**Cellular retinoic acid-binding protein 2 (CRABP2), Homo sapiens [P29373] (entries 1 to 242 of 726)**

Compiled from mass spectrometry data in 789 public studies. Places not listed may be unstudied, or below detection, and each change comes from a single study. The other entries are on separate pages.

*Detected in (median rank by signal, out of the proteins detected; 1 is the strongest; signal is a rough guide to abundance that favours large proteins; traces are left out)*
• HCC1937 cells: rank 6 of 4100 (1 study)
• teratoma: rank 18 of 3400 (1 study)
• iPSC-derived podocytes: rank 22 of 3400 (1 study)
• skin organoid epidermis: rank 35 of 7100 (1 study)
• MDA-MB-415 cells: rank 45 of 4000 (1 study)
• iPSC-derived midbrain progenitor cells: rank 60 of 6700 (1 study)
• esophageal epithelium: rank 69 of 2500 (1 study)
• CHLA-266 cells: rank 73 of 2700 (1 study)
• telencephalic organoids: rank 110 of 5900 (1 study)
• brain organoids (Homo sapiens with Oropouche virus): rank 110 of 5200 (1 study)
• NLF cells: rank 96 of 3600 (1 study)
• brainstem organoids: rank 89 of 3000 (1 study)
• HCA2 fibroblasts: rank 75 of 2000 (1 study)
• neural progenitor cells: rank 140 of 6500 (4 studies, 110 to 430)
• epidermis of skin equivalent: rank 120 of 3700 (1 study)
• KURAMOCHI cells: rank 150 of 5100 (1 study)
• T47D cells: rank 150 of 4300 (8 studies, middle half 64 to 310)
• organotypic epidermis: rank 190 of 6700 (1 study)
• H441 cells: rank 200 of 7600 (3 studies, 37 to 310)
• stratum corneum: rank 140 of 3500 (1 study)
• esophagus: rank 140 of 3400 (5 studies, 86 to 610)
• PANC-1 and stellate cell co-culture: rank 120 of 2200 (1 study)
• OECM-1 cells: rank 220 of 6700 (1 study)
• MFM223 and MDA-MB-231 cells: rank 240 of 6900 (1 study)
• NCI-H660 cells: rank 280 of 9500 (1 study)
• microglia: rank 250 of 7200 (1 study)
• HT-29 cells: rank 260 of 7100 (6 studies, 160 to 1000)
• prostate cancer organoids: rank 270 of 7100 (1 study)
• MCF7 cells: rank 210 of 4100 (38 studies, middle half 100 to 380)
• iPSC-derived dopaminergic neurons: rank 310 of 8800 (1 study)
• BT12 cells: rank 160 of 2400 (1 study)
• NIH:OVCAR-3 cells: rank 240 of 4900 (1 study)
• OE33 cells: rank 240 of 4600 (2 studies, 70 to 400)
• NCI-H1650 cells: rank 210 of 3300 (1 study)
• cervix: rank 81 of 460 (1 study)
• gingival crevicular fluid: rank 110 of 880 (1 study)
• PL45 cells: rank 190 of 2500 (1 study)
• TT cells: rank 360 of 8100 (1 study)
• NT2-D1 cells: rank 290 of 4800 (1 study)
• KCNR cells: rank 390 of 8700 (1 study)
• embryoid bodies: rank 370 of 7200 (1 study)
• HFFF2 cells: rank 350 of 6700 (1 study)
• PC-3 and PC-3M cells: rank 220 of 2600 (1 study)
• anus: rank 220 of 2600 (1 study)
• tumor interstitial fluid: rank 170 of 1400 (2 studies, 69 to 280)
• bronchial epithelial cells (Homo sapiens with Severe acute respiratory syndrome-related coronavirus): rank 350 of 5400 (1 study)
• MDA-MB-468 cells: rank 370 of 5600 (5 studies, 60 to 440)
• neural stem cell spheroids: rank 250 of 2600 (1 study)
• bronchial epithelial cells (Homo sapiens with Severe acute respiratory syndrome coronavirus 2): rank 370 of 5400 (1 study)
• vagina (microbial community with Homo sapiens): rank 120 of 520 (1 study)
• SW480 cells: rank 420 of 6700 (8 studies, middle half 350 to 690)
• head and neck squamous cell carcinoma tumor: rank 500 of 9200 (1 study)
• SGBS preadipocytes: rank 270 of 2600 (1 study)
• CFPAC-1 cells: rank 260 of 2300 (1 study)
• bronchial epithelial cells: rank 410 of 5500 (1 study)
• iPSC-derived myoblasts: rank 420 of 5700 (1 study)
• OVCAR-3 cells: rank 480 of 7300 (3 studies, 480 to 610)
• double-positive cells: rank 440 of 5800 (1 study)
• colon cancer cells: rank 460 of 6100 (1 study)
• ovarian tumor: rank 500 of 7300 (3 studies, 420 to 2400)
• neurons: rank 450 of 5800 (1 study)
• Panc 10.05 cells: rank 450 of 5500 (1 study)
• uterine fluid: rank 310 of 2400 (1 study)
• mammary xenograft tumor (Homo sapiens with Mus musculus): rank 570 of 8100 (1 study)
• BJ-5ta cells: rank 510 of 6400 (1 study)
• iPSC-derived midbrain dopaminergic neurons: rank 550 of 6800 (2 studies, 220 to 890)
• pancreatic ductal adenocarcinoma xenograft (Homo sapiens with Mus musculus): rank 360 of 2800 (1 study)
• A2780 cells: rank 540 of 6100 (4 studies, 380 to 1100)
• RD cells: rank 620 of 7700 (2 studies, 360 to 880)
• Panc-1 cells: rank 560 of 5900 (7 studies, 67 to 1600)
• Huh7 xenograft tumor (Homo sapiens with Mus musculus): rank 480 of 4400 (1 study)
• choroid plexus organoids: rank 580 of 6300 (1 study)
• HPAF-II cells: rank 380 of 2700 (3 studies, 180 to 440)
• AGS cells: rank 540 of 5300 (3 studies, 400 to 630)
• lentoid bodies: rank 700 of 8700 (1 study)
• mature monocyte-derived dendritic cells: rank 460 of 3800 (1 study)
• oral squamous cell carcinoma: rank 520 of 4600 (1 study)
• hESC-derived organoids: rank 650 of 7200 (1 study)
• lung adenocarcinoma cells: rank 580 of 5600 (3 studies, 370 to 3500)
• mature monocyte-derived dendritic cells (Homo sapiens with human herpesvirus 2): rank 480 of 3800 (1 study)
• tear fluid and conjunctival cells: rank 260 of 1100 (1 study)
• pluripotent stem cells: rank 590 of 5600 (1 study)
• gingival crevicular fluid (Homo sapiens with microbial community): rank 400 of 2500 (1 study)
• HFF-1 cells (Homo sapiens with Monkeypox virus): rank 440 of 3000 (1 study)
• monocyte-derived mature dendritic cells: rank 500 of 3900 (1 study)
• ChiPS4 cells: rank 500 of 3900 (1 study)
• EBC-1 cells: rank 570 of 5000 (2 studies, 310 to 820)
• skin fibroblasts: rank 510 of 4100 (8 studies, middle half 350 to 930)
• sputum: rank 350 of 1800 (3 studies, 250 to 420)
• monocyte-derived mature dendritic cells (Homo sapiens with Human alphaherpesvirus 2): rank 510 of 3900 (1 study)
• mature monocyte-derived dendritic cells (Homo sapiens with human herpesvirus 1): rank 510 of 3800 (1 study)
• saliva: rank 240 of 770 (11 studies, middle half 210 to 420)
• stem cell-derived cerebral organoids: rank 640 of 5600 (1 study)
• Capan-2 cells: rank 520 of 3700 (2 studies, 230 to 810)
• HCC827 cells: rank 580 of 4500 (2 studies, 310 to 850)
• RD cells (Homo sapiens with Enterovirus A71): rank 440 of 2600 (1 study)
• H9 embryonic stem cells: rank 590 of 4600 (1 study)
• HFFF-TERT fibroblasts (Homo sapiens with human cytomegalovirus): rank 670 of 5800 (1 study)
• monocyte-derived mature dendritic cells (Homo sapiens with Human alphaherpesvirus 1): rank 560 of 3900 (1 study)
• meibomian gland carcinoma cells: rank 550 of 3800 (1 study)
• 2102Ep cells: rank 510 of 3200 (1 study)
• BxPC-3 cells: rank 530 of 3300 (3 studies, 530 to 800)
• NBL-S cells: rank 580 of 3900 (1 study)
• epidermal keratinocytes: rank 480 of 2500 (2 studies, 200 to 750)
• amnion: rank 440 of 2100 (1 study)
• buccal epithelial cells: rank 200 of 440 (1 study)
• hepatic progenitor cells: rank 570 of 3400 (1 study)
• luminal progenitor cells: rank 760 of 5800 (1 study)
• gingiva: rank 380 of 1400 (1 study)
• HK-2 cells (Homo sapiens with Severe acute respiratory syndrome coronavirus 2): rank 660 of 4300 (1 study)
• breast tumor: rank 580 of 3200 (9 studies, middle half 310 to 830)
• prostate: rank 700 of 4700 (2 studies, 440 to 970)
• iPSC-derived cardiomyocytes: rank 700 of 4600 (8 studies, middle half 470 to 1000)
• HFF-1 cells: rank 710 of 4700 (4 studies, 410 to 940)
• epidermis: rank 400 of 1400 (2 studies, 270 to 530)
• pancreatic cancer cells: rank 760 of 5100 (2 studies, 600 to 920)
• cerebral organoids: rank 780 of 5400 (9 studies, middle half 440 to 1000)
• prostate cancer cells: rank 980 of 8400 (2 studies, 400 to 1600)
• skin: rank 470 of 1900 (16 studies, middle half 390 to 620)
• SH-SY5Y cells: rank 940 of 7500 (11 studies, middle half 780 to 1100)
• monocyte-derived macrophages: rank 680 of 3900 (6 studies, 200 to 2900)
• SK-N-SH cells (Homo sapiens with Severe acute respiratory syndrome coronavirus 2): rank 740 of 4600 (1 study)
• meningioma: rank 360 of 1100 (3 studies, 210 to 410)
• H1975 cells: rank 600 of 3000 (1 study)
• BT-474 cells: rank 990 of 8000 (2 studies, 700 to 1300)
• Mast97 cells: rank 1000 of 8700 (1 study)
• midbrain organoids: rank 880 of 6300 (1 study)
• BT-20 cells: rank 870 of 6000 (2 studies, 210 to 1500)
• giant cell tumor of bone cells: rank 950 of 7000 (1 study)
• dermal fibroblasts: rank 830 of 5300 (10 studies, middle half 640 to 1100)
• breast lobules: rank 340 of 900 (1 study)
• HaCaT cells (Homo sapiens with Human alphaherpesvirus 1): rank 890 of 5800 (1 study)
• MCF7 and T47D cells: rank 1000 of 7400 (1 study)
• saliva (microbial community with Homo sapiens): rank 390 of 1100 (1 study)
• NUGC cells: rank 560 of 2200 (1 study)
• skeletal muscle organoids: rank 360 of 920 (1 study)
• dental pulp stem cells: rank 800 of 4400 (1 study)
• NB1 cells: rank 1100 of 8300 (2 studies, 360 to 1800)
• SK-N-SH cells (Homo sapiens with Japanese encephalitis virus): rank 690 of 3200 (1 study)
• melanoma: rank 950 of 6100 (2 studies, 480 to 1400)
• KYSE-270 cells: rank 1100 of 8300 (1 study)
• HaCaT cells: rank 870 of 4900 (6 studies, 310 to 1600)
• HFFF-TERT fibroblasts: rank 1000 of 6900 (2 studies, 870 to 1200)
• SK-N-SH cells (Homo sapiens with West Nile virus): rank 710 of 3200 (1 study)
• stem cell-derived cardiomyocyte aggregates: rank 780 of 4000 (1 study)
• metastatic tumor: rank 580 of 2100 (1 study)
• HEK293 Flp-In cells: rank 1200 of 8400 (1 study)
• HCT116 cells: rank 950 of 5400 (32 studies, middle half 550 to 1500)
• MCF7-TR cells: rank 460 of 1300 (1 study)
• trophectoderm-like cells: rank 1200 of 8600 (1 study)
• iPSC-derived cardiac cells: rank 1100 of 6800 (1 study)
• mesangial cells: rank 1100 of 6800 (1 study)
• H4 neuroglioma cells: rank 780 of 3500 (1 study)
• breast milk: rank 280 of 460 (1 study)
• Huh7 cells (Homo sapiens with Severe acute respiratory syndrome coronavirus 2): rank 860 of 4200 (1 study)
• alveolar type 2 epithelial cells: rank 680 of 2600 (1 study)
• endometrium: rank 840 of 4000 (1 study)
• NCI-H1975 cells: rank 1000 of 5500 (2 studies, 380 to 1600)
• PC-3 cells: rank 1100 of 6400 (9 studies, middle half 700 to 2100)
• iPSC-derived cardiomyocyte differentiation culture: rank 900 of 4400 (1 study)
• MO3.13 cells: rank 680 of 2400 (2 studies, 590 to 760)
• SK-N-SH cells: rank 800 of 3300 (1 study)
• urothelial cells (Homo sapiens with BK polyomavirus): rank 1200 of 7500 (1 study)
• induced pluripotent stem cells: rank 1200 of 7000 (20 studies, middle half 690 to 2000)
• inner limiting membrane: rank 360 of 670 (1 study)
• trophoblast stem cells: rank 1000 of 5200 (2 studies, 540 to 1500)
• urothelial cells: rank 1200 of 7500 (1 study)
• mesenchymal stem cells: rank 1200 of 6900 (2 studies, 590 to 1700)
• pancreatic cancer cell lines: rank 840 of 3500 (1 study)
• SK-N-BE(2) cells: rank 1200 of 6600 (2 studies, 560 to 1700)
• HFFF-TERT fibroblasts (Homo sapiens with Vaccinia virus): rank 1200 of 6900 (2 studies, 950 to 1500)
• gastric tumor tissue: rank 560 of 1500 (1 study)
• breast: rank 750 of 2600 (5 studies, 390 to 1000)
• HPDE cells: rank 740 of 2500 (1 study)
• iPSC-derived neural stem cells (Homo sapiens with Dengue virus): rank 570 of 1500 (1 study)
• tear fluid: rank 760 of 2700 (6 studies, 520 to 1100)
• sweat: rank 450 of 920 (2 studies, 440 to 460)
• pancreatic ductal adenocarcinoma cells: rank 570 of 1400 (1 study)
• pancreatic duct-like organoids: rank 1100 of 5200 (2 studies, 940 to 1200)
• low-grade serous ovarian cancer cells: rank 880 of 3400 (1 study)
• mammary epithelial and breast cancer cell lines: rank 1000 of 4300 (1 study)
• SCaBER cells: rank 1100 of 5400 (1 study)
• SK-BR-3 cells: rank 1200 of 5700 (2 studies, 370 to 2000)
• 3D intestinal model: rank 510 of 1100 (1 study)
• iPSC-derived macrophages: rank 910 of 3400 (2 studies, 640 to 1200)
• DLD-1 cells: rank 1500 of 8900 (3 studies, 560 to 4600)
• C-33 A cells: rank 580 of 1400 (1 study)
• HFFF2 cells (Homo sapiens with Human betaherpesvirus 5): rank 1300 of 6800 (1 study)
• ovarian carcinoma: rank 1100 of 4400 (1 study)
• Expi293F cells: rank 940 of 3400 (1 study)
• iPSC-derived neural stem cells: rank 620 of 1500 (1 study)
• blastocyst: rank 1200 of 5800 (1 study)
• iPSC-derived neuronal cells: rank 1400 of 7600 (1 study)
• lymph node: rank 740 of 2000 (1 study)
• fibroblasts (Homo sapiens with human cytomegalovirus): rank 1400 of 6600 (1 study)
• urinary bladder: rank 1100 of 4600 (1 study)
• foreskin fibroblasts: rank 920 of 3000 (3 studies, 150 to 1500)
• pancreatic tumor: rank 1500 of 7600 (3 studies, 1200 to 2900)
• kidney organoids: rank 1000 of 3800 (2 studies, 320 to 1800)
• PNT1A cells: rank 1200 of 5300 (1 study)
• epithelial cells: rank 930 of 2900 (1 study)
• HCCLM3 cells: rank 1300 of 5800 (1 study)
• cortical organoids: rank 1000 of 3400 (3 studies, 270 to 2500)
• embryonic stem cells: rank 1500 of 7100 (6 studies, 470 to 2900)
• lung: rank 1700 of 8800 (3 studies, 790 to 2800)
• Tig120 fibroblasts: rank 1000 of 3500 (1 study)
• iPSC-derived neurons: rank 1500 of 6800 (6 studies, 490 to 4700)
• ABC-1 cells: rank 1000 of 3300 (1 study)
• ocular surface: rank 740 of 1600 (1 study)
• 3D intestinal model (Homo sapiens with Entamoeba histolytica): rank 680 of 1200 (1 study)
• iPSC-derived neural stem cells (Homo sapiens with Zika virus): rank 760 of 1500 (1 study)
• dermal interstitial fluid: rank 590 of 900 (1 study)
• amniotic fluid cells: rank 940 of 2200 (2 studies, 460 to 1400)
• adipose-derived stem cells: rank 1100 of 3100 (1 study)
• dermis: rank 840 of 1800 (2 studies, 450 to 1200)
• SU.86.86 cells: rank 1800 of 7900 (1 study)
• seminal vesicle: rank 850 of 1800 (1 study)
• BJ fibroblasts: rank 1000 of 2500 (1 study)
• bone marrow stromal stem cells: rank 1200 of 3700 (1 study)
• UM-UC-3 cells: rank 1300 of 4100 (2 studies, 720 to 1900)
• SW1990 cells: rank 1700 of 7000 (1 study)
• pleura: rank 1600 of 5500 (1 study)
• cultured adipocytes: rank 1600 of 6000 (1 study)
• cardiac microtissue: rank 1200 of 3300 (1 study)
• induced neurons: rank 1700 of 6200 (5 studies, 220 to 3700)
• medulloblastoma: rank 1900 of 8200 (1 study)
• QBI-293 cells: rank 1800 of 7000 (1 study)
• urine: rank 1000 of 2100 (6 studies, 81 to 1800)
• sonicate fluid: rank 940 of 1900 (2 studies, 520 to 1400)
• THP-1 macrophages: rank 1600 of 5600 (4 studies, 490 to 3500)
• metastatic pancreatic ductal adenocarcinoma tumor: rank 1800 of 7000 (1 study)
• medulloblastoma tumor: rank 2000 of 8300 (1 study)
• hTERT-BJ-5ta fibroblasts: rank 1100 of 2300 (1 study)
• iPS cells: rank 1400 of 3800 (4 studies, 790 to 1500)
• MCF10A cells: rank 1800 of 6300 (5 studies, 210 to 5000)
• tonsil: rank 1300 of 3600 (2 studies, 450 to 2200)
• iPSC-derived cardioids: rank 1500 of 4600 (1 study)
• HCT-15 cells: rank 1700 of 5900 (2 studies, 810 to 2600)
• iPSC-derived astrocytes (Homo sapiens with JC polyomavirus): rank 2000 of 7600 (1 study)
• fibroblasts (Homo sapiens with Murine respirovirus): rank 2000 of 7300 (1 study)
• CHP-212 cells: rank 1000 of 1900 (1 study)
• dental plaque (microbial community with Homo sapiens): rank 1200 of 2500 (1 study)